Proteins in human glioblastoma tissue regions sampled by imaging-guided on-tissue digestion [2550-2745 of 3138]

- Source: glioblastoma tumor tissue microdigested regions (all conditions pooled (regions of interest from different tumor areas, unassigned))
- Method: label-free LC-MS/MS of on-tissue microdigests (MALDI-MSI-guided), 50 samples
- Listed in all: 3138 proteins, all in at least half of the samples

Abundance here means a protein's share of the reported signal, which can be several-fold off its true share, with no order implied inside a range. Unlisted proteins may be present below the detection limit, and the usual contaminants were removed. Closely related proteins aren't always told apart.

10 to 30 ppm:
Gene	Name
AARSD1	Alanyl-tRNA editing protein Aarsd1
AFM	Afamin
AIDA	Axin interactor, dorsalization-associated protein
ALG2	Alpha-1,3/1,6-mannosyltransferase ALG2
AMPD3	AMP deaminase 3
APOL1	Apolipoprotein L1
ARHGAP23	Rho GTPase-activating protein 23
ARHGAP5	Rho GTPase-activating protein 5
ARMC10	Armadillo repeat-containing protein 10
ARMT1	Damage-control phosphatase ARMT1
ATP2B3	Plasma membrane calcium-transporting ATPase 3
ATXN2	Ataxin-2
AUP1	Lipid droplet-regulating VLDL assembly factor AUP1
BDH1	D-beta-hydroxybutyrate dehydrogenase, mitochondrial
BRIX1	Ribosome biogenesis protein BRX1 homolog
C12orf57	Protein C10
C1R	Complement C1r subcomponent
CAB39L	Calcium-binding protein 39-like
CADM4	Cell adhesion molecule 4
CCDC93	Coiled-coil domain-containing protein 93
CEP170B	Centrosomal protein of 170 kDa protein B
CHAMP1	Chromosome alignment-maintaining phosphoprotein 1
CLPB	Mitochondrial disaggregase
CLPTM1	Putative lipid scramblase CLPTM1
CLPX	ATP-dependent clpX-like chaperone, mitochondrial
CNPY4	Protein canopy homolog 4
COMMD3	COMM domain-containing protein 3
CPQ	Carboxypeptidase Q
CRACDL	CRACD-like protein
CROT	Peroxisomal carnitine O-octanoyltransferase
CSNK1A1	Casein kinase I isoform alpha
CSNK1D/CSNK1E	Casein kinase I isoform delta
CTBP2	C-terminal-binding protein 2
CTSZ	Cathepsin Z
DAP3	Small ribosomal subunit protein mS29
DDX18	ATP-dependent RNA helicase DDX18
DENR	Density-regulated protein
DHX36	ATP-dependent DNA/RNA helicase DHX36
DIAPH1	Protein diaphanous homolog 1
DMAC2L	ATP synthase subunit s, mitochondrial
DNAJC3	DnaJ homolog subfamily C member 3
DNAJC7	DnaJ homolog subfamily C member 7
DNMT1	DNA (cytosine-5)-methyltransferase 1
DTD1	D-aminoacyl-tRNA deacylase 1
ENY2	Transcription and mRNA export factor ENY2
EPB41L5	Band 4.1-like protein 5
EPB42	Protein 4.2
ERC2	ERC protein 2
ETFDH	Electron transfer flavoprotein-ubiquinone oxidoreductase, mitochondrial
FAH	Fumarylacetoacetase
FAM107B	Protein FAM107B
FAM169A	Soluble lamin-associated protein of 75 kDa
FHIT	Bis(5'-adenosyl)-triphosphatase
FIS1	Mitochondrial fission 1 protein
GAK	Cyclin-G-associated kinase
GAMT	Guanidinoacetate N-methyltransferase
GBA1	Lysosomal acid glucosylceramidase
GGPS1	Geranylgeranyl pyrophosphate synthase
GLRX5	Glutaredoxin-related protein 5, mitochondrial
GNPDA2	Glucosamine-6-phosphate deaminase 2
GNS	N-acetylglucosamine-6-sulfatase
GRIA2	Glutamate receptor 2
GTF2F2	General transcription factor IIF subunit 2
GUCY1B1	Guanylate cyclase soluble subunit beta-1
HAPLN2	Hyaluronan and proteoglycan link protein 2
HDDC2	5'-deoxynucleotidase HDDC2
HMGCL	Hydroxymethylglutaryl-CoA lyase, mitochondrial
HSD17B11	Estradiol 17-beta-dehydrogenase 11
IAH1	Isoamyl acetate-hydrolyzing esterase 1 homolog
ICAM5	Intercellular adhesion molecule 5
IGF2BP2	Insulin-like growth factor 2 mRNA-binding protein 2
IGFALS	Insulin-like growth factor-binding protein complex acid labile subunit
IGHV3-7/IGHV3-20/IGHV3-21/…	Immunoglobulin heavy variable 3-7
IGHV3-74/IGHV3-66/IGHV3-30-5/…	Immunoglobulin heavy variable 3-74
IL16	Pro-interleukin-16
INPP1	Inositol polyphosphate 1-phosphatase
IRF2BP2	Interferon regulatory factor 2-binding protein 2
ITCH	E3 ubiquitin-protein ligase Itchy homolog
KIF3A	Kinesin-like protein KIF3A
KPNA2	Importin subunit alpha-1
KYAT3	Kynurenine--oxoglutarate transaminase 3
LACTB	Serine beta-lactamase-like protein LACTB, mitochondrial
LARP7	La-related protein 7
LGALS9	Galectin-9
LMCD1	LIM and cysteine-rich domains protein 1
LRG1	Leucine-rich alpha-2-glycoprotein
LRRC57	Leucine-rich repeat-containing protein 57
LRRFIP1	Leucine-rich repeat flightless-interacting protein 1
MAPK10	Mitogen-activated protein kinase 10
MEAK7	MTOR-associated protein MEAK7
MGLL	Monoglyceride lipase
MINDY1	Ubiquitin carboxyl-terminal hydrolase MINDY-1
MMP14	Matrix metalloproteinase-14
MRC2	C-type mannose receptor 2
MRPL4	Large ribosomal subunit protein uL4m
MSH2	DNA mismatch repair protein Msh2
MTMR1	Phosphatidylinositol-3-phosphate phosphatase MTMR1
MYBBP1A	Myb-binding protein 1A
NAA15	N-alpha-acetyltransferase 15, NatA auxiliary subunit
NAA50	N-alpha-acetyltransferase 50
NACAD	NAC-alpha domain-containing protein 1
NBEA	Neurobeachin
NCBP1	Nuclear cap-binding protein subunit 1
NDUFAF2	NADH dehydrogenase [ubiquinone] 1 alpha subcomplex assembly factor 2
NEGR1	Neuronal growth regulator 1
NFIB	Nuclear factor 1 B-type
NMD3	60S ribosomal export protein NMD3
NPTXR	Neuronal pentraxin receptor
NRP1	Neuropilin-1
NUP133	Nuclear pore complex protein Nup133
OGDHL	2-oxoglutarate dehydrogenase-like, mitochondrial
OSGEP	tRNA N6-adenosine threonylcarbamoyltransferase
PACS2	Phosphofurin acidic cluster sorting protein 2
PALM2AKAP2	PALM2-AKAP2 fusion protein
PDK3	[Pyruvate dehydrogenase (acetyl-transferring)] kinase isozyme 3, mitochondrial
PDPK1/PDPK2P	3-phosphoinositide-dependent protein kinase 1
PDXDC1	Pyridoxal-dependent decarboxylase domain-containing protein 1
PEX5L	PEX5-related protein
PI4KA	Phosphatidylinositol 4-kinase alpha
PIK3R1	Phosphatidylinositol 3-kinase regulatory subunit alpha
PIR	Pirin
PKN2	Serine/threonine-protein kinase N2
PLCL1	Inactive phospholipase C-like protein 1
PLXNA1	Plexin-A1
PPP1R1C	Protein phosphatase 1 regulatory subunit 1C
PRDX4	Peroxiredoxin-4
PREB	Guanine nucleotide-exchange factor SEC12
PRODH	Proline dehydrogenase 1, mitochondrial
PROS1	Vitamin K-dependent protein S
PRRC1	Protein PRRC1
PTPN6	Tyrosine-protein phosphatase non-receptor type 6
PTPRS	Receptor-type tyrosine-protein phosphatase S
PURB	Transcriptional regulator protein Pur-beta
PXN	Paxillin
RAB3C	Ras-related protein Rab-3C
RALB	Ras-related protein Ral-B
RELCH	RAB11-binding protein RELCH
RETSAT	All-trans-retinol 13,14-reductase
RGS6	Regulator of G-protein signaling 6
RHOT1	Mitochondrial Rho GTPase 1
RIGI	Antiviral innate immune response receptor RIG-I
RIPK1	Receptor-interacting serine/threonine-protein kinase 1
RP2	Protein XRP2
RPAP3	RNA polymerase II-associated protein 3
RPE	Ribulose-phosphate 3-epimerase
RPRD1A	Regulation of nuclear pre-mRNA domain-containing protein 1A
RRAGA/RRAGB	Ras-related GTP-binding protein A
SASH3	SAM and SH3 domain-containing protein 3
SCYL2	SCY1-like protein 2
SDR39U1	Epimerase family protein SDR39U1
SEC23IP	SEC23-interacting protein
SEC24A	Protein transport protein Sec24A
SEPHS1	Selenide, water dikinase 1
SLC12A5	Solute carrier family 12 member 5
SLC25A24	Mitochondrial adenyl nucleotide antiporter SLC25A24
SLC6A17	Sodium-dependent neutral amino acid transporter SLC6A17
SLC9A6	Sodium/hydrogen exchanger 6
SMAP	Small acidic protein
SMCHD1	Structural maintenance of chromosomes flexible hinge domain-containing protein 1
SNRPB/SNRPN	Small nuclear ribonucleoprotein-associated proteins B and B'
SORL1	Sortilin-related receptor
SORT1	Sortilin
SRC	Proto-oncogene tyrosine-protein kinase Src
SRGAP1	SLIT-ROBO Rho GTPase-activating protein 1
STAT2	Signal transducer and activator of transcription 2
STAT5B	Signal transducer and activator of transcription 5B
STK38L	Serine/threonine-protein kinase 38-like
STRN4	Striatin-4
STX16	Syntaxin-16
STXBP5	Syntaxin-binding protein 5
SULT1A1/SULT1A2	Sulfotransferase 1A1
SYMPK	Symplekin
SYNJ2BP	Synaptojanin-2-binding protein
TFCP2	Alpha-globin transcription factor CP2
THNSL1	Threonine synthase-like 1
TMED4	Transmembrane emp24 domain-containing protein 4
TMEM165	Putative divalent cation/proton antiporter TMEM165
TMEM65	Transmembrane protein 65
TMX4	Thioredoxin-related transmembrane protein 4
TRIO	Triple functional domain protein
TSG101	Tumor susceptibility gene 101 protein
TTYH1	Protein tweety homolog 1
UBL4A	Ubiquitin-like protein 4A
UBXN4	UBX domain-containing protein 4
UFSP2	Ufm1-specific protease 2
USP15	Ubiquitin carboxyl-terminal hydrolase 15
VPS13A	Intermembrane lipid transfer protein VPS13A
VPS26C	Vacuolar protein sorting-associated protein 26C
VPS37B	Vacuolar protein sorting-associated protein 37B
VPS51	Vacuolar protein sorting-associated protein 51 homolog
WDR37	WD repeat-containing protein 37
WFS1	Wolframin
XPO7	Exportin-7
ZC3H15	Zinc finger CCCH domain-containing protein 15
ZSCAN18	Zinc finger and SCAN domain-containing protein 18
ZW10	Centromere/kinetochore protein zw10 homolog